== Bos taurus ARL8B ADP-ribosylation factor-like protein 8B ==

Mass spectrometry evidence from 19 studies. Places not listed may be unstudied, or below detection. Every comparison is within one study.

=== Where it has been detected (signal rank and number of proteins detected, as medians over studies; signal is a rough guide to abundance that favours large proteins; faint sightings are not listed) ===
• myoblasts | rank 220 of 4800 (1 study)
• 8-12 cell embryo | rank 450 of 1600 (1 study)
• embryo | rank 480 of 1700 (1 study)
• 4-6 cell embryo | rank 500 of 1600 (1 study)
• sperm | rank 540 of 1700 (3 studies, 500 to 620)
• anterior pituitary | rank 900 of 3800 (1 study)
• cerebral cortex | rank 550 of 1200 (1 study)
• milk somatic cells | rank 640 of 1500 (1 study)
• kidney | rank 1300 of 5200 (1 study)
• cumulus cells | rank 840 of 2100 (1 study)
• MDBK cells (Bos taurus with Caprine alphaherpesvirus 1) | rank 1100 of 3100 (1 study)
• corpus luteum | rank 840 of 1700 (1 study)
• rumen epithelium | rank 1100 of 3000 (1 study)
• MDBK cells | rank 1200 of 3100 (1 study)
• arcuate nucleus | rank 1400 of 4300 (1 study)
• blastocyst | rank 1100 of 2200 (2 studies, 1000 to 1300)
• submandibular gland | rank 1400 of 3100 (1 study)

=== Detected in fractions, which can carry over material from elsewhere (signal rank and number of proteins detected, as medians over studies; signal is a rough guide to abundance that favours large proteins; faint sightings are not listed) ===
• rod outer segments, membranes | rank 410 of 2900 (1 study)
• seminal plasma, extracellular vesicles | rank 450 of 1800 (1 study)
• heart, mitochondria | rank 680 of 3500 (1 study)

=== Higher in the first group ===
• primary bovine myoblast lines derived from skeletal muscle and expanded in culture | conventional differentiation medium vs undifferentiated myoblasts in myoblast medium | 1.7-fold (n=2)

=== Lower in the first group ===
• pools of 4 in vivo-developed embryos from Holstein donor cows | blastocyst vs 8-12 cell stage | 4.1-fold (n=4)